## mrp-9 (Small ribosomal subunit protein uS9m), Neurospora crassa

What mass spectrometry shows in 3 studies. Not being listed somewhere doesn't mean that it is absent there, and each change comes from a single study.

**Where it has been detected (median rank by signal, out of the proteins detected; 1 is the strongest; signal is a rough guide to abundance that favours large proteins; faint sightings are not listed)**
- cultured cells	rank 1100 of 3200 (2 studies)
- mycelium	rank 1500 of 3600 (1 study)
- conidia	rank 2000 of 3600 (1 study)